# Pyruvate decarboxylase (PDC11) in Candida albicans [P83779]

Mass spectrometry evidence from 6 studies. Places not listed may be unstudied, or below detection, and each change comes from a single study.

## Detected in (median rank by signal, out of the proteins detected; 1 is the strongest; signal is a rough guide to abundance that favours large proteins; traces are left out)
  cultured cells	no. 10 of 3600 (3 studies, 5 to 99)
  bone marrow-derived macrophages (Mus musculus with Candida albicans)	no. 41 of 9300 (1 study)

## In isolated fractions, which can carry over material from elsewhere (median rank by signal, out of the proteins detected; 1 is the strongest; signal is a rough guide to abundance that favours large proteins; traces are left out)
  biofilm, extracellular vesicles	no. 19 of 400 (1 study)
  cultured cells, mitochondria	no. 230 of 2000 (1 study)

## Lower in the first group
  Candida albicans SC5314 cells; Spider medium vs YNB minimal medium: 2.1× (n=4)